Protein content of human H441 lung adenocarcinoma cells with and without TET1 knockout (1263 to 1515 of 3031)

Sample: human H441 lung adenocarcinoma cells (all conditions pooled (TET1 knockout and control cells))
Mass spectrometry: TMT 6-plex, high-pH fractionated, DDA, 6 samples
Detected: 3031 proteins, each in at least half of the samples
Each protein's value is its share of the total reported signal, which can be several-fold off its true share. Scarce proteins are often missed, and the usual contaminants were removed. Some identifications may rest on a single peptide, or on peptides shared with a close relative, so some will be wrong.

GSR | 65 ppm
VBP1 | 65 ppm
RBM10 | 64 ppm
SLC25A18 | 64 ppm
MRPL43 | 64 ppm
STXBP2 | 64 ppm
POLR2E | 64 ppm
RPL9 | 64 ppm
SRPRB | 64 ppm
CPSF3 | 64 ppm
ACTR3 | 64 ppm
RDH11 | 64 ppm
NDUFA9 | 64 ppm
SCAMP3 | 64 ppm
ABCE1 | 64 ppm
PITRM1 | 63 ppm
SUPT6H | 63 ppm
CBR1 | 63 ppm
SACM1L | 63 ppm
PSMD7 | 63 ppm
NOL6 | 63 ppm
NOP14 | 63 ppm
HINT2 | 63 ppm
ATP6V1B2 | 63 ppm
FAR1 | 63 ppm
AFDN | 63 ppm
YLPM1 | 63 ppm
UBE2I | 62 ppm
RTCB | 62 ppm
NPTN | 62 ppm
PPP2CA | 62 ppm
MCCC2 | 62 ppm
LAMTOR3 | 61 ppm
BCL2L13 | 61 ppm
EXOSC6 | 61 ppm
MRPL21 | 61 ppm
ACSF2 | 61 ppm
H3-3A | 61 ppm
MKI67 | 61 ppm
COA3 | 61 ppm
CMBL | 61 ppm
TARS1 | 60 ppm
RAE1 | 60 ppm
MBNL1 | 60 ppm
MRPL11 | 60 ppm
CIRBP | 60 ppm
SLC7A1 | 59 ppm
SDCBP | 59 ppm
VKORC1 | 59 ppm
ORMDL2 | 59 ppm
LAP3 | 59 ppm
UBTF | 59 ppm
WLS | 59 ppm
KPNA2 | 59 ppm
ARHGEF11 | 58 ppm
PSMD5 | 58 ppm
COPB1 | 58 ppm
FUCA1 | 58 ppm
SRD5A3 | 58 ppm
GOSR1 | 58 ppm
UBE2N | 58 ppm
MARS1 | 58 ppm
CAPG | 58 ppm
EIF3I | 58 ppm
LNPEP | 57 ppm
EPS8 | 57 ppm
QSOX1 | 57 ppm
ATP1B1 | 57 ppm
DDX6 | 57 ppm
ZFR | 57 ppm
NUP214 | 57 ppm
PSMD6 | 57 ppm
RPS6KA1 | 56 ppm
EXPH5 | 56 ppm
BCAS2 | 56 ppm
RRP1 | 56 ppm
UBA52 | 56 ppm
IMPDH2 | 56 ppm
ARMC10 | 56 ppm
EIF4E | 56 ppm
HP1BP3 | 56 ppm
H1-0 | 56 ppm
MAGOH | 56 ppm
TRA2A | 56 ppm
PBXIP1 | 55 ppm
DDX39A | 55 ppm
SDC4 | 55 ppm, found in 5 of 6
CHERP | 55 ppm
SMIM22 | 55 ppm
SEC13 | 55 ppm
IARS1 | 55 ppm
CCT5 | 55 ppm
KRAS | 55 ppm
DNAJA3 | 55 ppm
NUP37 | 54 ppm
NKRF | 54 ppm
ACOT9 | 54 ppm
UPF1 | 54 ppm
PPWD1 | 54 ppm
DRG1 | 54 ppm
USP39 | 54 ppm
PRXL2A | 54 ppm
ACTN1 | 54 ppm
NDUFV2 | 54 ppm
EIF3H | 54 ppm
RARS1 | 53 ppm
MSH2 | 53 ppm
NOL3 | 53 ppm
RPL14 | 53 ppm
WDR18 | 53 ppm
PFDN1 | 53 ppm
FMR1 | 53 ppm
DNAJC13 | 53 ppm
NDUFA5 | 53 ppm
NUP50 | 53 ppm
SRRM1 | 53 ppm
NAPA | 53 ppm
ELOB | 52 ppm
NRAS | 52 ppm
DTYMK | 52 ppm
NACA | 52 ppm
EBP | 52 ppm
LSG1 | 52 ppm
PSMD4 | 52 ppm
VPS26A | 52 ppm
CMTM6 | 51 ppm
EMG1 | 51 ppm
CMTM4 | 51 ppm
RHOT2 | 51 ppm
STAU1 | 51 ppm
MXRA7 | 51 ppm
EPB41L1 | 51 ppm
SFXN3 | 50 ppm
MEAK7 | 50 ppm
RPL37A | 50 ppm
SRPRA | 50 ppm
STX5 | 50 ppm
PRSS8 | 50 ppm
RBM22 | 50 ppm
MPP7 | 49 ppm
OS9 | 49 ppm
MUC4 | 49 ppm
PSMD14 | 49 ppm
TMF1 | 49 ppm
PPIH | 49 ppm
MRPS9 | 49 ppm
DFFA | 49 ppm
GNPAT | 49 ppm
LSS | 49 ppm
LRPAP1 | 48 ppm
THOC2 | 48 ppm
DBI | 48 ppm
ITGB4 | 48 ppm
SLC25A11 | 48 ppm
PSAT1 | 48 ppm
ENPP4 | 48 ppm
ERGIC1 | 48 ppm
ARL1 | 48 ppm
XPO1 | 48 ppm
SFT2D2 | 48 ppm
NUTF2 | 47 ppm
RFC4 | 47 ppm
SLC25A6 | 47 ppm
LIMA1 | 47 ppm
ENY2 | 47 ppm
MRPL50 | 47 ppm
ARHGAP1 | 46 ppm
PPP1CC | 46 ppm
FAM98B | 46 ppm
GOSR2 | 46 ppm
TMEM87A | 46 ppm
CSDE1 | 46 ppm
HLA-C | 46 ppm
TPX2 | 46 ppm
MMTAG2 | 46 ppm
PUM3 | 46 ppm
NUP133 | 46 ppm
PFDN2 | 46 ppm
SAR1A | 46 ppm
TMEM45B | 46 ppm
TIMM9 | 46 ppm
CUL4B | 46 ppm
CERS6 | 46 ppm
DLG1 | 46 ppm
FDXR | 46 ppm
EMC1 | 45 ppm
AAAS | 45 ppm
RRP12 | 45 ppm
PAM16 | 45 ppm
ADH5 | 45 ppm
WDR36 | 45 ppm
PDIA5 | 45 ppm
SNX2 | 45 ppm
HEXA | 44 ppm
SYTL1 | 44 ppm
RNH1 | 44 ppm
ACSL5 | 44 ppm
STXBP3 | 44 ppm
NOL7 | 44 ppm
CSE1L | 43 ppm
CELF1 | 43 ppm
KIF5B | 43 ppm
PIGT | 43 ppm
GIPC1 | 43 ppm
IMP4 | 42 ppm
LNPK | 42 ppm
COTL1 | 42 ppm
MAT2A | 42 ppm
PSMD12 | 42 ppm
TRIR | 42 ppm
CPNE1 | 42 ppm
PYGB | 42 ppm
RRP1B | 42 ppm
CDK5RAP3 | 42 ppm
SURF6 | 42 ppm
UHRF1 | 42 ppm
TNPO1 | 42 ppm
NCLN | 42 ppm
SIN3A | 42 ppm
FOSL1 | 42 ppm
TSPAN6 | 41 ppm
EIF3F | 41 ppm
MAGT1 | 41 ppm
RFC2 | 41 ppm
CCDC90B | 41 ppm
RPL15 | 41 ppm
BAG3 | 41 ppm
BLVRB | 41 ppm
H1-10 | 41 ppm
NOA1 | 41 ppm
POGLUT3 | 41 ppm
SNX3 | 41 ppm
AP2S1 | 41 ppm, found in 5 of 6
ACTR2 | 41 ppm
ATP5MF | 41 ppm
IGF2R | 40 ppm
SMARCD2 | 40 ppm
PPP2R2A | 40 ppm
DAZAP1 | 40 ppm
MYO5B | 40 ppm
UQCRC1 | 40 ppm
ESF1 | 40 ppm
APEX1 | 40 ppm
HDHD5 | 40 ppm
ARID1A | 40 ppm
RPA1 | 40 ppm
AKAP1 | 39 ppm
EXOSC9 | 39 ppm
LARS1 | 39 ppm
GRHPR | 39 ppm
MACF1 | 39 ppm
ACTL6A | 39 ppm
TIMM10 | 39 ppm